Title: ORF protein (ORF), Bos taurus

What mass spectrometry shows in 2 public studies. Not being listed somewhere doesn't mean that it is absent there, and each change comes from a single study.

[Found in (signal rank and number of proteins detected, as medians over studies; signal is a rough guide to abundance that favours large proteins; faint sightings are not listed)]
  endometrial epithelial cells [no. 380 of 1700 (1 study)]
  MDBK cells (Bos taurus with Caprine alphaherpesvirus 1) [no. 800 of 3100 (1 study)]
  MDBK cells [no. 810 of 3100 (1 study)]